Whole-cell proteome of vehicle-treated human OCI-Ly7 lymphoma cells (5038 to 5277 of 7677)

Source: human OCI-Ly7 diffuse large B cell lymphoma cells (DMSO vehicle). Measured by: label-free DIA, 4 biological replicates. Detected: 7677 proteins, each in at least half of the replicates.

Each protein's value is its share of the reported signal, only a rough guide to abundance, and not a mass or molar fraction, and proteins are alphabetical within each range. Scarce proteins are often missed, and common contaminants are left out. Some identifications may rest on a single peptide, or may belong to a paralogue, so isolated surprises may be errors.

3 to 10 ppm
* ABHD16A
* ACADS
* ACTC1
* ADCK1
* AFDN
* AFF4
* AFG2B
* AKT1S1
* ALG11
* ANKS1A
* ANO6
* AP1AR
* ARID4B
* ARL2BP
* ARSB
* ATF7IP
* ATG2B
* AURKAIP1
* AVEN
* AVL9
* B4GALT3
* BBX
* BLOC1S6
* BRPF1
* C16orf87
* C2CD5
* CAMLG
* CARD8
* CASTOR2
* CCDC174
* CCNT2
* CCPG1
* CDC16
* CDK19/CDK8
* CDYL
* CEBPZOS
* CENPB
* CEP76
* CEP85
* CERS5
* CHCHD7
* CHUK
* CLEC16A
* CLK3
* CMIP
* CNR1
* COG1
* COMMD8
* COQ8B
* COX11
* COX18
* CPNE2
* CYLD
* CYTH1/CYTH2/CYTH3
* DCAF11
* DDX59
* DFFB
* DHX35
* DIPK1A
* DMAC2
* DNAJB12
* DNAJB14
* DNAJB4
* DNAJC30
* DPP7
* DVL1/DVL1P1
* EDEM3
* EGLN1
* EMC6
* EMSY
* ENAH
* ERLEC1
* FAH
* FAM118B
* FAM76A
* FBXL12
* FGD3
* FGFR1
* FRMD8
* FTL
* GIT1
* GLCCI1
* GNPTAB
* GOLM2
* GPBP1
* GTF2A1
* H2BC18/H2BC9
* HACL1
* HEXB
* HLA-DOA
* HLA-DQB1
* HMG20B
* HRK
* IBA57
* IFNGR1
* IL4R
* INO80B
* ISCA1
* KATNA1/KATNAL1
* KATNB1
* KMT2A
* KMT2B
* LIPA
* LMBRD1
* LMBRD2
* LNPK
* LRCH1
* LRR1
* LRRC14B
* LRRC8D
* LZTS1
* MAEA
* MAFG
* MAGED1
* MAP2K7
* MAP3K2
* MCM3AP
* MEAK7
* MED11
* MED22
* MICALL1
* MIS12
* MITD1
* MNT
* MRTFA
* MSMO1
* MTIF3
* MTMR9
* NAAA
* NAGPA
* NAV1
* NLRC3
* NMNAT1
* NPC1
* NR2C1
* NSUN7
* NTAN1
* OSGEPL1
* OXNAD1
* PCDHGC3
* PDPK1
* PECAM1
* PEX26
* PFKFB4
* PGM2L1
* PHF20L1
* PIGG
* PNPLA8
* POC5
* POLM
* POLR3K
* PPFIBP1
* PPP1R13L
* PPP1R21
* PPP3CB
* PRELID1
* PRKCA/PRKCB
* PSRC1
* PTMS
* R3HCC1L
* RAB29
* RABL2A/RABL2B
* RAD9A
* RAPGEF6/RAPGEF2
* RBM15B
* REX1BD
* RGS19
* RICTOR
* RNF185
* RNF220
* RNPC3
* RPS6KB2
* RPUSD4
* RUNX3/RUNX2
* SATB2
* SBF1
* SCLY
* SDHAF2
* SDHD
* SEC61G
* SELENOF
* SEPSECS
* SERINC3
* SETMAR
* SIRT2
* SLC17A5
* SLC30A5
* SLC38A9
* SNCB
* SRPK2
* STAM2
* STIM2
* STX10
* STX18
* SYNJ1
* TACC2/TACC1
* TAPBPL
* TBC1D17
* TGFBR1
* TGOLN2
* TIMM22
* TM7SF3
* TMEM160
* TMEM223
* TMEM237
* TOMM40L
* TOP3B
* TOPBP1
* TOR1A
* TP53BP2
* TSEN34
* TSEN54
* TUBGCP6
* TUT7
* TYSND1
* UBE3D
* UBN2
* UBP1
* UBXN6
* UXT
* VIPAS39
* VPS8
* WDR11
* WDR37
* WRAP53
* YIF1A
* ZFAND1
* ZMYM2
* ZNF146
* ZNF277
* ZNF280C
* ZNF516
* ZNF574
* ZNF639
* ZNF646
* ZNF800
* ZNF816/ZNF525/ZNF813
* ZNF91
* ZNFX1
* ZNHIT2